TAF15B, Transcription initiation factor TFIID subunit 15b, Arabidopsis thaliana

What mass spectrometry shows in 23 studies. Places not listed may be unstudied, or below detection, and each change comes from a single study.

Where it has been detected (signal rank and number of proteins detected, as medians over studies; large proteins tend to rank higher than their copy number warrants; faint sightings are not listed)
mature pollen; rank 1600 of 3700 (1 study)
cultured cells; rank 2000 of 5100 (2 studies, 1600 to 2300)
seedling; rank 2000 of 5000 (8 studies, middle half 1800 to 2200)
cell suspension culture; rank 2100 of 4800 (1 study)
root; rank 2600 of 6200 (2 studies, 2500 to 2600)
seed; rank 3100 of 7800 (1 study)
rosette; rank 2400 of 4600 (2 studies, 2400 to 2500)

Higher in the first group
nitrogen starvation vs control with nitrogen, in atg5 knockout, in Arabidopsis thaliana plants: 5.7× (n=4)
nitrogen starvation vs control with nitrogen, in atg8 nine-gene mutant, in Arabidopsis thaliana plants: 1.6× (n=4)

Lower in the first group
Cvi-0 vs Col-0, imbibed seeds, polysomal fraction, in seeds of Arabidopsis thaliana accession Cvi-0 vs seeds of Arabidopsis thaliana accession Col-0: 5.2× (n=3)
nitrogen starvation vs control with nitrogen, in Arabidopsis thaliana Col-0 plants: 2.1× (n=4)
carbon starvation vs control with carbon, in atg5 knockout, in Arabidopsis thaliana plants: 2.3× (n=4)

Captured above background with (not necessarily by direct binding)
K48-linked tetraubiquitin pull-down vs monoubiquitin, in pull-downs from leaves of four-week-old Arabidopsis thaliana plants 24 h after inoculation with Pseudomonas syringae pv. maculicola ES4326: 2.2× (n=3)
M1-linked tetraubiquitin pull-down vs monoubiquitin, in pull-downs from leaves of four-week-old Arabidopsis thaliana plants 24 h after inoculation with Pseudomonas syringae pv. maculicola ES4326: 2.1× (n=3)
K48-linked tetraubiquitin pull-down vs monoubiquitin, in pull-downs from leaves of four-week-old Arabidopsis thaliana plants 24 h after spraying with 0.5 mM salicylic acid: 3.8× (n=3)
M1-linked tetraubiquitin pull-down vs monoubiquitin, in pull-downs from leaves of four-week-old Arabidopsis thaliana plants 24 h after spraying with 0.5 mM salicylic acid: 5.6× (n=3)
GFP-AGO1 pull-down vs Col-0 (no GFP) control pull-down, both after 1 h at 37°C, in anti-GFP pull-downs from Arabidopsis thaliana seedlings: 23× (n=4)
ACINUS-TurboID vs TurboID-YFP control, in streptavidin pull-downs from 10-day-old Arabidopsis thaliana seedlings: 4.8× (n=3)
PININ-TurboID vs TurboID-YFP control, in streptavidin pull-downs from 10-day-old Arabidopsis thaliana seedlings: 4.1× (n=3)
SR45-TurboID vs TurboID-YFP control, in streptavidin pull-downs from 10-day-old Arabidopsis thaliana seedlings: 5.2× (n=3)

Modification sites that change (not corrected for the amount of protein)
K265 ubiquitination (K-ε-GG) (Q94KD0): dexamethasone (10 µM, 6 h, VND7 induction) vs mock, in VND7-VP16-GR line, in 10-day-old Arabidopsis thaliana seedlings: 1.7× higher (n=4)